# Zymomonas mobilis ZMO0315 (C-type lysozyme inhibitor domain-containing protein)

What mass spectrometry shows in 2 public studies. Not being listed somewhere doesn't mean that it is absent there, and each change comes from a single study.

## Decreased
• cellobiose-adapted growth vs glucose growth — cell pellets of Zymomonas mobilis ZM4 expressing Caulobacter crescentus glycosyl hydrolase GH3 — 1.6x (n=3)
• cellobiose-adapted growth vs glucose growth — extracellular fraction (culture supernatant) of Zymomonas mobilis ZM4 expressing Caulobacter crescentus glycosyl hydrolase GH3 — 1.8x (n=3)
• 25% hydrolysate vs minimal medium — Zymomonas mobilis ZM4 cultures grown anaerobically — 1.7x (n=3)